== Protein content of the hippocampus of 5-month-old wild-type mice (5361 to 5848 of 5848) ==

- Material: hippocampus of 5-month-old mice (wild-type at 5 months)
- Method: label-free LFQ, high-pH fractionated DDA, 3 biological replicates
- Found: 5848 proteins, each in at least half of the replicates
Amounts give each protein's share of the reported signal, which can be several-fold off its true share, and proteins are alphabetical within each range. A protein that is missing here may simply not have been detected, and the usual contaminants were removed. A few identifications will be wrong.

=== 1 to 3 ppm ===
symbol	accession	protein
Aamp	Q8K2C1	Angio-associated migratory cell protein
Adam9	Q61072	Disintegrin and metalloproteinase domain-containing protein 9
Akap8	Q9DBR0	A-kinase anchor protein 8
Antkmt	Q501J2	Adenine nucleotide translocase lysine N-methyltransferase
Aoc3	O70423	Amine oxidase [copper-containing] 3
Btaf1	E9QAE3	B-TFIID TATA-box binding protein associated factor 1
Ccdc32	Q8BS39	Coiled-coil domain-containing protein 32
Cd109	Q8R422	CD109 antigen
Cdk9	Q99J95	Cyclin-dependent kinase 9
Dnajc9	Q91WN1	DnaJ homolog subfamily C member 9
Exosc4	Q921I9	Exosome complex component RRP41
Fbxo4	Q8CHQ0	F-box only protein 4
Focad	A2AKG8	Focadhesin
Frmpd4	A2AFR3	FERM and PDZ domain-containing protein 4
Gstm2	P15626	Glutathione S-transferase Mu 2
Itpr3	P70227	Inositol 1,4,5-trisphosphate-gated calcium channel ITPR3
Kdelr1	Q99JH8	ER lumen protein-retaining receptor 1
Klhl11	Q8CE33	Kelch-like protein 11
Mcur1	Q9CXD6	Mitochondrial calcium uniporter regulator 1
Mea1	Q64327	Male-enhanced antigen 1
Naip2	Q9QUK4	Baculoviral IAP repeat-containing protein 1b
Nubpl	Q9CWD8	Iron-sulfur cluster transfer protein NUBPL
Nup37	Q9CWU9	Nucleoporin Nup37
Phax	Q9JJT9	Phosphorylated adapter RNA export protein
Phka2	Q8BWJ3	Phosphorylase b kinase regulatory subunit alpha, liver isoform
Pigq	Q9QYT7	Phosphatidylinositol N-acetylglucosaminyltransferase subunit Q
Plat	P11214	Tissue-type plasminogen activator
Ppp4r1	Q8K2V1	Serine/threonine-protein phosphatase 4 regulatory subunit 1
Rabac1	Q9Z0S9	Prenylated Rab acceptor protein 1
Rel	P15307	Proto-oncogene c-Rel
Rwdd4	Q9CPR1	RWD domain-containing protein 4
Sdf4	Q61112	45 kDa calcium-binding protein
Slc38a2	Q8CFE6	Sodium-coupled neutral amino acid symporter 2
Spcs3	Q6ZWQ7	Signal peptidase complex subunit 3
Tle3	Q08122	Transducin-like enhancer protein 3
Tlnrd1	Q9ERE8	Talin rod domain-containing protein 1
Tmem209	Q8BRG8	Transmembrane protein 209
Tulp3	O88413	Tubby-related protein 3
Tut1	Q8R3F9	Speckle targeted PIP5K1A-regulated poly(A) polymerase
Uhrf2	Q7TMI3	E3 ubiquitin-protein ligase UHRF2
Washc3	Q9CR27	WASH complex subunit 3
Wdr36	Q3TA68	WD repeat domain 36

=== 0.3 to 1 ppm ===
gene	protein_id	name
Abhd5	Q9DBL9	1-acylglycerol-3-phosphate O-acyltransferase ABHD5
Actmap	J3QPC3	Actin maturation protease
Adcy6	Q01341	Adenylate cyclase type 6
Ahctf1	Q8CJF7	Protein ELYS
Akap1	O08715	A-kinase anchor protein 1, mitochondrial
Aldh1l2	Q8K009	Mitochondrial 10-formyltetrahydrofolate dehydrogenase
Anapc7	Q9WVM3	Anaphase-promoting complex subunit 7
Aqr	Q8CFQ3	RNA helicase aquarius
Arap1	Q4LDD4	Arf-GAP with Rho-GAP domain, ANK repeat and PH domain-containing protein 1
Arhgap25	Q8BYW1	Rho GTPase-activating protein 25
Arhgap45	Q3TBD2	Rho GTPase-activating protein 45
Arhgef10l	A2AWP8	Rho guanine nucleotide exchange factor 10-like protein
Asb6	Q91ZU1	Ankyrin repeat and SOCS box protein 6
Ascc3	E9PZJ8	Activating signal cointegrator 1 complex subunit 3
Atad2	Q8CDM1	ATPase family AAA domain-containing protein 2
Atxn3	Q9CVD2	Ataxin-3
Baz1a	O88379	Bromodomain adjacent to zinc finger domain protein 1A
Bin2	D3Z6Q9	Bridging integrator 2
Bms1	Q6PGF5	BMS1 homolog, ribosome assembly protein (Yeast)
Btk	P35991	Tyrosine-protein kinase BTK
Cables2	Q8K3M5	CDK5 and ABL1 enzyme substrate 2
Cand2	Q6ZQ73	Cullin-associated NEDD8-dissociated protein 2
Capg	P24452	Macrophage-capping protein
Cast	P51125	Calpastatin
Cavin2	Q63918	Caveolae-associated protein 2
Ccnk	O88874	Cyclin-K
Ccnt2	Q7TQK0	Cyclin-T2
Cd44	Q3UNN2	CD44 antigen
Cdc26	Q99JP4	Anaphase-promoting complex subunit CDC26
Cdc42ep2	Q8JZX9	Cdc42 effector protein 2
Cdc73	Q8JZM7	Parafibromin
Cebpb	P28033	CCAAT/enhancer-binding protein beta
Cfap410	Q8C6G1	Cilia- and flagella-associated protein 410
Chchd1	Q9CQA6	Small ribosomal subunit protein mS37
Ciao1	Q99KN2	Probable cytosolic iron-sulfur protein assembly protein CIAO1
Clcc1	Q99LI2	Chloride channel CLIC-like protein 1
Clstn2	Q9ER65	Calsyntenin-2
Cnot4	Q8BT14	CCR4-NOT transcription complex subunit 4
Cobll1	Q3UMF0	Cordon-bleu protein-like 1
Cog2	Q921L5	Conserved oligomeric Golgi complex subunit 2
Col6a2	Q02788	Collagen alpha-2(VI) chain
Colgalt1	Q8K297	Procollagen galactosyltransferase 1
Coq4	Q8BGB8	Ubiquinone biosynthesis protein COQ4 homolog, mitochondrial
Cpsf4	Q8BQZ5	Cleavage and polyadenylation specificity factor subunit 4
Creld2	Q9CYA0	Protein disulfide isomerase Creld2
Crlf3	Q9Z2L7	Cytokine receptor-like factor 3
Ctcf	Q61164	Transcriptional repressor CTCF
Ctr9	Q62018	RNA polymerase-associated protein CTR9 homolog
Ctsl	P06797	Procathepsin L
Cwc22	Q8C5N3	Pre-mRNA-splicing factor CWC22 homolog
Cyp20a1	Q8BKE6	Cytochrome P450 20A1
Cyp4x1	Q6A152	Cytochrome P450 4X1
Cystm1	Q8K353	Cysteine-rich and transmembrane domain-containing protein 1
Dab2	P98078	Disabled homolog 2
Ddx20	Q9JJY4	Probable ATP-dependent RNA helicase DDX20
Ddx21	Q9JIK5	Nucleolar RNA helicase 2
Ddx27	Q921N6	Probable ATP-dependent RNA helicase DDX27
Ddx41	Q91VN6	Probable ATP-dependent RNA helicase DDX41
Ddx47	Q9CWX9	Probable ATP-dependent RNA helicase DDX47
Ddx50	Q99MJ9	ATP-dependent RNA helicase DDX50
Ddx51	Q6P9R1	ATP-dependent RNA helicase DDX51
Ddx56	Q9D0R4	Probable ATP-dependent RNA helicase DDX56
Dhrs13	Q5SS80	Dehydrogenase/reductase SDR family member 13
Dhx38	Q80X98	Pre-mRNA-splicing factor ATP-dependent RNA helicase PRP16
Dido1	Q8C9B9	Death-inducer obliterator 1
Dock2	Q8C3J5	Dedicator of cytokinesis protein 2
Dock5	B2RY04	Dedicator of cytokinesis protein 5
Dock8	Q8C147	Dedicator of cytokinesis protein 8
Dpy19l3	Q71B07	Protein C-mannosyl-transferase DPY19L3
Drd1	Q61616	D(1A) dopamine receptor
Dusp14	Q9JLY7	Dual specificity protein phosphatase 14
Dut	Q9CQ43	Deoxyuridine 5'-triphosphate nucleotidohydrolase
Dync2i2	Q5U4F6	Cytoplasmic dynein 2 intermediate chain 2
Elapor2	Q3UZV7	Endosome/lysosome-associated apoptosis and autophagy regulator family member 2
Emg1	O35130	Ribosomal RNA small subunit methyltransferase NEP1
Eml3	Q8VC03	Echinoderm microtubule-associated protein-like 3
Ephx4	Q6IE26	Epoxide hydrolase 4
Eps8l2	Q99K30	Epidermal growth factor receptor kinase substrate 8-like protein 2
Exosc3	Q7TQK4	Exosome complex component RRP40
Fam185a	Q7TPD2	Protein FAM185A
Far1	Q922J9	Fatty acyl-CoA reductase 1
Fen1	P39749	Flap endonuclease 1
Fhod1	Q6P9Q4	FH1/FH2 domain-containing protein 1
Fip1l1	Q9D824	Pre-mRNA 3'-end-processing factor FIP1
Fn1	Q3UGY5	Fibronectin
Fndc3b	Q6NWW9	Fibronectin type III domain-containing protein 3B
Frg1	P97376	Protein FRG1
Ftsj3	Q9DBE9	pre-rRNA 2'-O-ribose RNA methyltransferase FTSJ3
Galnt1	O08912	Polypeptide N-acetylgalactosaminyltransferase 1
Galnt2	Q6PB93	Polypeptide N-acetylgalactosaminyltransferase 2
Gdap2	Q9DBL2	Ganglioside-induced differentiation-associated protein 2
Gemin4	Q8K1K1	Gem (Nuclear organelle) associated protein 4
Git2	E9PVA6	GIT ArfGAP 2
Gmfg	Q9ERL7	Glia maturation factor gamma
Gnl3	Q8CI11	Guanine nucleotide-binding protein-like 3
Gramd4	Q8CB44	GRAM domain-containing protein 4
Grn	P28798	Progranulin
Gstt3	Q99L20	Glutathione S-transferase theta-3
Gtf2b	P62915	Transcription initiation factor IIB
Gtf2e2	Q9D902	General transcription factor IIE subunit 2
Gtf2f2	Q8R0A0	General transcription factor IIF subunit 2
Gtf3c3	Q3TMP1	General transcription factor IIIC, polypeptide 3
Gtpbp4	Q99ME9	GTP-binding protein 4
H2-K1	P01901	H-2 class I histocompatibility antigen, K-B alpha chain
H2aj/H2ac12/H2ac15/…	Q8R1M2	Histone H2A.J
H6pd	Q8CFX1	GDH/6PGL endoplasmic bifunctional protein
Hells	Q60848	Lymphocyte-specific helicase
Hk3	Q3TRM8	Hexokinase-3
Hmgb2	P30681	High mobility group protein B2
Hmgcr	Q01237	3-hydroxy-3-methylglutaryl-coenzyme A reductase
Hs2st1	Q8R3H7	Heparan sulfate 2-O-sulfotransferase 1
Hycc1	Q6P9N1	Hyccin
Icam1	Q3THH5	Intercellular adhesion molecule 1
Igf2bp3	Q9CPN8	Insulin-like growth factor 2 mRNA-binding protein 3
Igf2r	Q07113	Cation-independent mannose-6-phosphate receptor
Il6st	Q00560	Interleukin-6 receptor subunit beta
Inpp5d	Q9ES52	Phosphatidylinositol 3,4,5-trisphosphate 5-phosphatase 1
Inppl1	Q6P549	Phosphatidylinositol 3,4,5-trisphosphate 5-phosphatase 2
Ints1	Q6P4S8	Integrator complex subunit 1
Ints10	Q8K2A7	Integrator complex subunit 10
Ints3	Q7TPD0	Integrator complex subunit 3
Itga3	Q62470	Integrin alpha-3
Kcna3	P16390	Potassium voltage-gated channel subfamily A member 3
Kcnt2	D3Z649	Potassium channel subfamily T member 2
Kdm1a	Q6ZQ88	Lysine-specific histone demethylase 1A
Kif11	Q6P9P6	Kinesin-like protein KIF11
Kif20a	P97329	Kinesin-like protein KIF20A
Kpna2	P52293	Importin subunit alpha-1
Krit1	Q6S5J6	Krev interaction trapped protein 1
Kxd1	E9Q4P0	KxDL motif-containing protein 1
Larp4	Q8BWW4	La-related protein 4
Las1l	A2BE28	Ribosomal biogenesis protein LAS1L
Ldb1	P70662	LIM domain-binding protein 1
Leo1	Q5XJE5	RNA polymerase-associated protein LEO1
Lgi4	Q8K1S1	Leucine-rich repeat LGI family member 4
Lig1	P37913	DNA ligase 1
Lig3	P97386	DNA ligase 3
Limk1	P53668	LIM domain kinase 1
Lingo3	Q6GQU6	Leucine-rich repeat and immunoglobulin-like domain-containing nogo receptor-interacting protein 3
Lipa	Q9Z0M5	Lysosomal acid lipase/cholesteryl ester hydrolase
Lonp2	Q9DBN5	Lon protease homolog 2, peroxisomal
Lpp	Q8BFW7	Lipoma-preferred partner homolog
Lrrc75a	Q7TSF4	Leucine-rich repeat-containing protein 75A
Lsg1	Q3UM18	Large subunit GTPase 1 homolog
Lss	Q8BLN5	Lanosterol synthase
Ltbp3	Q61810	Latent-transforming growth factor beta-binding protein 3
Maged2	Q99PB4	Melanoma-associated antigen D1
Mak16	Q8BGS0	Protein MAK16 homolog
Man2b1	O09159	Lysosomal alpha-mannosidase
Manba	Q8K2I4	Beta-mannosidase
Map3k10	Q66L42	Mitogen-activated protein kinase kinase kinase 10
Mb21d2	Q8C525	Nucleotidyltransferase MB21D2
Mcl1	P97287	Induced myeloid leukemia cell differentiation protein Mcl-1 homolog
Mcm4	P49717	DNA replication licensing factor MCM4
Mcm7	Q61881	DNA replication licensing factor MCM7
Megf8	P60882	Multiple epidermal growth factor-like domains protein 8
Mettl1	Q9Z120	tRNA (guanine-N(7)-)-methyltransferase
Mmd2	Q8R189	Monocyte to macrophage differentiation factor 2
Mocs2	Q9Z224	Molybdopterin synthase sulfur carrier subunit
Mrps18a	Q99N85	Large ribosomal subunit protein mL66
Mrto4	Q9D0I8	mRNA turnover protein 4 homolog
Msh2	P43247	DNA mismatch repair protein Msh2
Msrb2	Q78J03	Methionine-R-sulfoxide reductase B2, mitochondrial
Msto1	Q2YDW2	Protein misato homolog 1
Mthfd2	P18155	Bifunctional methylenetetrahydrofolate dehydrogenase/cyclohydrolase, mitochondrial
Mtm1	Q9Z2C5	Myotubularin
Myo1e	E9Q634	Unconventional myosin-Ie
Myo1f	P70248	Unconventional myosin-If
Myof	Q69ZN7	Myoferlin
Naglu	O88325	Alpha-N-acetylglucosaminidase
Nagpa	Q8BJ48	N-acetylglucosamine-1-phosphodiester alpha-N-acetylglucosaminidase
Nbeal2	Q6ZQA0	Neurobeachin-like protein 2
Nelfb	Q8C4Y3	Negative elongation factor B
Nfkb1	P25799	Nuclear factor NF-kappa-B p105 subunit
Nfkb2	Q9WTK5	Nuclear factor NF-kappa-B p100 subunit
Nip7	Q9CXK8	60S ribosome subunit biogenesis protein NIP7 homolog
Nle1	Q8VEJ4	Notchless protein homolog 1
Noc2l	J3QK52	NOC2 like nucleolar associated transcriptional repressor
Nol10	Q5RJG1	Nucleolar protein 10
Nol6	Q8R5K4	Nucleolar protein 6
Nop14	Q8R3N1	Nucleolar protein 14
Npc1	O35604	NPC intracellular cholesterol transporter 1
Npc2	Q9Z0J0	NPC intracellular cholesterol transporter 2
Npepl1	Q6NSR8	Probable aminopeptidase NPEPL1
Nrf1	Q9WU00	Nuclear respiratory factor 1
Nt5e	Q61503	5'-nucleotidase
Ntpcr	Q9CQA9	Cancer-related nucleoside-triphosphatase homolog
Nudt12	Q9DCN1	NAD-capped RNA hydrolase NUDT12
Nudt18	Q3U2V3	8-oxo-dGDP phosphatase NUDT18
Nudt19	P11930	Acyl-coenzyme A diphosphatase NUDT19
Nup153	E9Q3G8	Nuclear pore complex protein Nup153
Nup50	Q9JIH2	Nuclear pore complex protein Nup50
Nup88	Q8CEC0	Nuclear pore complex protein Nup88
Nvl	Q9DBY8	Nuclear valosin-containing protein-like
Nxf1	Q99JX7	Nuclear RNA export factor 1
Oas3	Q8VI93	2'-5'-oligoadenylate synthase 3
Obsl1	D3YYU8	Obscurin-like protein 1
Orc3	Q9JK30	Origin recognition complex subunit 3
Otub2	Q9CQX0	Ubiquitin thioesterase OTUB2
P4ha2	Q60716	Prolyl 4-hydroxylase subunit alpha-2
Paf1	Q8K2T8	RNA polymerase II-associated factor 1 homolog
Pak1ip1	Q9DCE5	p21-activated protein kinase-interacting protein 1
Paqr4	Q9JJE4	Progestin and adipoQ receptor family member 4
Parp4	E9PYK3	Protein mono-ADP-ribosyltransferase PARP4
Parvg	Q8C2K9	Gamma-parvin
Patl1	Q3TC46	Protein PAT1 homolog 1
Pcna	P17918	Proliferating cell nuclear antigen
Pcsk1	P63239	Neuroendocrine convertase 1
Pdlim7	Q3TJD7	PDZ and LIM domain protein 7
Pgk2	P09041	Phosphoglycerate kinase 2
Phf10	Q9D8M7	PHD finger protein 10
Pih1d1	Q9CQJ2	PIH1 domain-containing protein 1
Pkn2	Q8BWW9	Serine/threonine-protein kinase N2
Pld4	Q8BG07	5'-3' exonuclease PLD4
Plekha7	Q3UIL6	Pleckstrin homology domain-containing family A member 7
Plekho2	Q8K124	Pleckstrin homology domain-containing family O member 2
Plod2	Q9R0B9	Procollagen-lysine,2-oxoglutarate 5-dioxygenase 2
Pmvk	Q9D1G2	Phosphomevalonate kinase
Pnpla7	A2AJ88	Patatin-like phospholipase domain-containing protein 7
Polr1a	O35134	DNA-directed RNA polymerase I subunit RPA1
Polr1b	P70700	DNA-directed RNA polymerase I subunit RPA2
Polr2c	P97760	DNA-directed RNA polymerase II subunit RPB3
Polrmt	Q8BKF1	DNA-directed RNA polymerase, mitochondrial
Ppan	Q91YU8	Suppressor of SWI4 1 homolog
Ppfibp1	Q8C8U0	Liprin-beta-1
Ppp4r2	Q0VGB7	Serine/threonine-protein phosphatase 4 regulatory subunit 2
Ppp4r3a	Q6P2K6	Serine/threonine-protein phosphatase 4 regulatory subunit 3A
Ppwd1	Q8CEC6	Peptidylprolyl isomerase domain and WD repeat-containing protein 1
Prc1	G3UWQ7	Protein regulator of cytokinesis 1
Prim1	P20664	DNA primase small subunit
Psme4	Q5SSW2	Proteasome activator complex subunit 4
Ptbp3	Q8BHD7	Polypyrimidine tract-binding protein 3
Pter	Q60866	N-acetyltaurine hydrolase
Ptgr1	Q91YR9	Prostaglandin reductase 1
Pus1	Q9WU56	Pseudouridylate synthase 1 homolog
Pxdn	Q3UQ28	Peroxidasin homolog
Qsox2	Q3TMX7	Sulfhydryl oxidase 2
Qtrt2	B8ZXI1	Queuine tRNA-ribosyltransferase accessory subunit 2
Rab26	Q504M8	Ras-related protein Rab-26
Rad21	A1L367	RAD21 homolog (S. pombe)
Rai14	Q9EP71	Ankycorbin
Rasgef1a	A6H650	RasGEF domain family, member 1A
Rassf2	Q8BMS9	Ras association domain-containing protein 2
Rassf4	Q8CB96	Ras association domain-containing protein 4
Rbm28	Q8CGC6	RNA-binding protein 28
Rbm34	Q8C5L7	RNA-binding protein 34
Rbpj	P31266	Recombining binding protein suppressor of hairless
Rcor1	Q8CFE3	REST corepressor 1
Rfc1	P35601	Replication factor C subunit 1
Rfc3	Q8R323	Replication factor C subunit 3
Rfk	Q8CFV9	Riboflavin kinase
Rnf213	E9Q555	E3 ubiquitin-protein ligase RNF213
Rngtt	O55236	mRNA-capping enzyme
Rrp9	Q91WM3	U3 small nucleolar RNA-interacting protein 2
Rrs1	Q9CYH6	Ribosome biogenesis regulatory protein homolog
Rsf1	E9PWW9	Remodeling and spacing factor 1
Rsl1d1	Q8BVY0	Ribosomal L1 domain-containing protein 1
Rtl8b	Q9D1F0	CAAX box 1 homolog A (Human)
S100a6	P14069	Protein S100-A6
Scpep1	Q920A5	Retinoid-inducible serine carboxypeptidase
Selenos	Q9BCZ4	Selenoprotein S
Sh3pxd2b	A2AAY5	SH3 and PX domain-containing protein 2B
Shtn1	Q8K2Q9	Shootin-1
Siglec1	Q62230	Sialoadhesin
Slc24a3	Q99PD7	Sodium/potassium/calcium exchanger 3
Slc25a17	O70579	Peroxisomal membrane protein PMP34
Slc35f6	Q8VE96	Solute carrier family 35 member F6
Slc4a1ap	E9PX68	Solute carrier family 4 (anion exchanger), member 1, adaptor protein
Smc2	Q8CG48	Structural maintenance of chromosomes protein 2
Snx10	Q9CWT3	Sorting nexin-10
Snx8	Q8CFD4	Sorting nexin-8
Sowaha	Q8BLS7	Ankyrin repeat domain-containing protein SOWAHA
Spg21	Q9CQC8	Maspardin
Sptlc2	P97363	Serine palmitoyltransferase 2
Srsf9	Q9D0B0	Serine/arginine-rich splicing factor 9
St8sia3	Q64689	Alpha-N-acetylneuraminate alpha-2,8-sialyltransferase ST8SIA3
Stag2	O35638	Cohesin subunit SA-2
Stk38	Q91VJ4	Serine/threonine-protein kinase 38
Stmn4	P63042	Stathmin-4
Stom	P54116	Stomatin
Sun2	Q8BJS4	SUN domain-containing protein 2
Swap70	Q6A028	Switch-associated protein 70
Tax1bp3	Q9DBG9	Tax1-binding protein 3
Tbc1d22b	Q80VE5	TBC1 domain family, member 22B
Tbpl1	P62340	TATA box-binding protein-like 1
Tcf20	Q9EPQ8	Transcription factor 20
Terf2ip	Q91VL8	Telomeric repeat-binding factor 2-interacting protein 1
Tex10	Q3URQ0	Testis-expressed protein 10
Tfap2a	P34056	Transcription factor AP-2-alpha
Tfb1m	Q8JZM0	Dimethyladenosine transferase 1, mitochondrial
Thoc1	Q8R3N6	THO complex subunit 1
Thoc5	Q8BKT7	THO complex subunit 5 homolog
Tia1	Q8CII5	Cytotoxic granule-associated RNA binding protein 1
Tlcd4	Q8CGF5	TLC domain-containing protein 4
Tlr13	Q6R5N8	Toll-like receptor 13
Tmco1	Q921L3	Calcium load-activated calcium channel
Tmem147	Q9CQG6	BOS complex subunit TMEM147
Tmem214	Q8BM55	Transmembrane protein 214
Tmem237	Q3V0J1	Transmembrane protein 237
Tmlhe	Q91ZE0	Trimethyllysine dioxygenase, mitochondrial
Tnfaip8l2	Q9D8Y7	Tumor necrosis factor alpha-induced protein 8-like protein 2
Top3b	Q9Z321	DNA topoisomerase 3-beta-1
Trmt1	Q3TX08	tRNA (guanine(26)-N(2))-dimethyltransferase
Trmt6	Q8CE96	tRNA (adenine(58)-N(1))-methyltransferase non-catalytic subunit TRM6
Trpc4	Q9QUQ5	Short transient receptor potential channel 4
Ttc27	Q8CD92	Tetratricopeptide repeat protein 27
Tub	P50586	Tubby protein
Ubap2	Q91VX2	Ubiquitin-associated protein 2
Ubr5	Q80TP3	E3 ubiquitin-protein ligase UBR5
Ugt1a6	Q64435	UDP-glucuronosyltransferase 1A6
Uhrf1	Q8VDF2	E3 ubiquitin-protein ligase UHRF1
Unc45a	Q99KD5	Protein unc-45 homolog A
Unc79	Q0KK59	Protein unc-79 homolog
Urb1	Q571H0	Nucleolar pre-ribosomal-associated protein 1
Usp12	Q9D9M2	Ubiquitin carboxyl-terminal hydrolase 12
Usp34	Q6ZQ93	Ubiquitin carboxyl-terminal hydrolase 34
Usp54	Q8BL06	Ubiquitin carboxyl-terminal hydrolase 54
Utp14a	Q640M1	U3 small nucleolar RNA-associated protein 14 homolog A
Utp15	Q8C7V3	U3 small nucleolar RNA-associated protein 15 homolog
Utp18	Q5SSI6	U3 small nucleolar RNA-associated protein 18 homolog
Utp3	Q9JI13	Something about silencing protein 10
Utp4	Q8R2N2	U3 small nucleolar RNA-associated protein 4 homolog
Vasp	P70460	Vasodilator-stimulated phosphoprotein
Virma	A2AIV2	Protein virilizer homolog
Wdhd1	P59328	WD repeat and HMG-box DNA-binding protein 1
Wdr3	Q8BHB4	WD repeat-containing protein 3
Wdr46	Q9Z0H1	WD repeat-containing protein 46
Wdr70	Q3TWF6	WD repeat-containing protein 70
Wsb2	O54929	WD repeat and SOCS box-containing protein 2
Xdh	Q00519	Xanthine dehydrogenase/oxidase
Ybx3	Q9JKB3	Y-box-binding protein 3
Ydjc	Q14BV6	Carbohydrate deacetylase
Yif1a	Q91XB7	Protein YIF1A
Ypel5	P62700	Protein yippee-like 5
Zc3h11a	Q6NZF1	Zinc finger CCCH domain-containing protein 11A
Zc3h4	Q6ZPZ3	Zinc finger CCCH domain-containing protein 4
Zc3hc1	Q80YV2	Zinc finger C3HC-type protein 1
Zmynd8	A2A483	Zinc finger, MYND-type containing 8

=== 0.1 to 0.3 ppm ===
gene_name	protein_id	protein
Abca8b	Q8K440	ABC-type organic anion transporter ABCA8B
Ahnak2	Q3URZ6	AHNAK nucleoprotein 2
Aifm2	Q8BUE4	Ferroptosis suppressor protein 1
Ano6	Q6P9J9	Anoctamin-6
Anxa1	P10107	Annexin A1
Bgn	P28653	Biglycan
Bop1	P97452	Ribosome biogenesis protein BOP1
Brix1	Q9DCA5	Ribosome biogenesis protein BRX1 homolog
Bysl	O54825	Bystin
Casp1	P29452	Caspase-1
Casp3	P70677	Caspase-3
Col3a1	P08121	Collagen alpha-1(III) chain
Dhfr	P00375	Dihydrofolate reductase
Dimt1	Q9D0D4	Dimethyladenosine transferase
Dis3	Q9CSH3	Exosome complex exonuclease RRP44
Dnmt1	P13864	DNA (cytosine-5)-methyltransferase 1
Dnmt3a	O88508	DNA (cytosine-5)-methyltransferase 3A
Dpf2	Q61103	Zinc finger protein ubi-d4
Eif2ak2	Q03963	Interferon-induced, double-stranded RNA-activated protein kinase
env	Q60589	Envelope glycoprotein
Exosc10	P56960	Exosome complex component 10
Exosc7	Q9D0M0	Exosome complex exonuclease RRP42
Fabp4	P04117	Fatty acid-binding protein, adipocyte
Flnc	Q8VHX6	Filamin-C
gag-pol	Q1W5W7	Putative gag-pol protein
Gla	P51569	Alpha-galactosidase A
Gpnmb	Q99P91	Transmembrane glycoprotein NMB
Gusb	P12265	Beta-glucuronidase
H2-D1	P01899	H-2 class I histocompatibility antigen, D-B alpha chain
Hat1	Q8BY71	Histone acetyltransferase type B catalytic subunit
Hcls1	P49710	Hematopoietic lineage cell-specific protein
Heatr1	G3X9B1	HEAT repeat-containing protein 1
Heatr3	Q8BQM4	HEAT repeat-containing protein 3
Ifi204	E9QKL6	
Igf2bp2	Q5SF07	Insulin-like growth factor 2 mRNA-binding protein 2
Ireb2	Q811J3	Iron-responsive element-binding protein 2
Itga5	P11688	Integrin alpha-5
Lgals3	P16110	Galectin-3
Lyar	Q08288	Cell growth-regulating nucleolar protein
Mcm2	P97310	DNA replication licensing factor MCM2
Mcm5	P49718	DNA replication licensing factor MCM5
Mcm6	P97311	DNA replication licensing factor MCM6
Mdn1	J3QMC5	Midasin
Myo1g	Q5SUA5	Unconventional myosin-Ig
Myo5b	P21271	Unconventional myosin-Vb
Nasp	Q99MD9	Nuclear autoantigenic sperm protein
Nat10	Q8K224	RNA cytidine acetyltransferase
Ncapd2	Q8K2Z4	Condensin complex subunit 1
Ncf2	O70145	Neutrophil cytosol factor 2
Niban1	Q3UW53	Protein Niban 1
Nifk	Q91VE6	MKI67 FHA domain-interacting nucleolar phosphoprotein
Noc3l	Q8VI84	Nucleolar complex protein 3 homolog
Noc4l	Q8BHY2	Nucleolar complex protein 4 homolog
Nol9	Q3TZX8	Polynucleotide 5'-hydroxyl-kinase NOL9
Nop2	E9QN31	Nucleolar protein 1
Oas1a	P11928	2'-5'-oligoadenylate synthase 1A
Parp9	Q8CAS9	Protein mono-ADP-ribosyltransferase PARP9
Pdcd11	Q6NS46	Protein RRP5 homolog
Pes1	Q9EQ61	Pescadillo homolog
Phip	Q8VDD9	PH-interacting protein
Pla2g4a	P47713	Cytosolic phospholipase A2
Plek	Q9JHK5	Pleckstrin
Pop1	Q9D4G5	Processing of precursor 1, ribonuclease P/MRP family, (S. cerevisiae)
Ppfibp2	O35711	Liprin-beta-2
Psmb8	P28063	Proteasome subunit beta type-8
Ptgs1	P22437	Prostaglandin G/H synthase 1
Ptpn6	P29351	Tyrosine-protein phosphatase non-receptor type 6
Pus7	Q91VU7	Pseudouridylate synthase 7 homolog
Pwp2	Q8BU03	Periodic tryptophan protein 2 homolog
Q1KYM2	Q1KYM2	Gag-Pol polyprotein
Rad50	P70388	DNA repair protein RAD50
Raver1	Q9CW46	Ribonucleoprotein PTB-binding 1
Renbp	P82343	N-acylglucosamine 2-epimerase
Rpf2	Q9JJ80	Ribosome production factor 2 homolog
Rpp30	O88796	Ribonuclease P protein subunit p30
Rrm1	P07742	Ribonucleoside-diphosphate reductase large subunit
Rrp1	P56183	Ribosomal RNA processing protein 1 homolog A
Shmt1	P50431	Serine hydroxymethyltransferase, cytosolic
Sin3a	Q60520	Paired amphipathic helix protein Sin3a
Skap2	Q3UND0	Src kinase-associated phosphoprotein 2
Sparc	P07214	SPARC
Tbl3	Q8C4J7	Transducin beta-like protein 3
Tcirg1	Q9JHF5	V-type proton ATPase subunit a
Tmtc3	Q8BRH0	Protein O-mannosyl-transferase TMTC3
Ugdh	O70475	UDP-glucose 6-dehydrogenase
Utp20	Q5XG71	Small subunit processome component 20 homolog
Utp6	Q8VCY6	U3 small nucleolar RNA-associated protein 6 homolog
Vav1	P27870	Proto-oncogene vav
Wdfy4	E9Q2M9	WD repeat- and FYVE domain-containing protein 4
Wdr12	Q9JJA4	Ribosome biogenesis protein WDR12
Wdr43	Q6ZQL4	WD repeat-containing protein 43
Wdr75	Q3U821	WD repeat-containing protein 75
Zc3hav1	Q3UPF5	Zinc finger CCCH-type antiviral protein 1

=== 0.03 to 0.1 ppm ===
gene	protein_id	description
Acod1	P54987	Cis-aconitate decarboxylase
Ddx18	Q8K363	ATP-dependent RNA helicase DDX18
Ddx39a	Q8VDW0	ATP-dependent RNA helicase DDX39A
Fkbp9	Q9Z247	Peptidyl-prolyl cis-trans isomerase FKBP9
Grb10	Q60760	Growth factor receptor-bound protein 10
Ncf4	P97369	Neutrophil cytosol factor 4
Nt5dc2	Q91X76	5'-nucleotidase domain containing 2
Oasl1	Q8VI94	2'-5'-oligoadenylate synthase-like protein 1
Plcg2	Q8CIH5	1-phosphatidylinositol 4,5-bisphosphate phosphodiesterase gamma-2
Plod3	Q9R0E1	Multifunctional procollagen lysine hydroxylase and glycosyltransferase LH3
Ptprc	P06800	Receptor-type tyrosine-protein phosphatase C
Pum3	Q8BKS9	Pumilio homolog 3
Stxbp2	Q64324	Syntaxin-binding protein 2
Syk	P48025	Tyrosine-protein kinase SYK

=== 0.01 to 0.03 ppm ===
symbol	accession	description
Mcm3	P25206	DNA replication licensing factor MCM3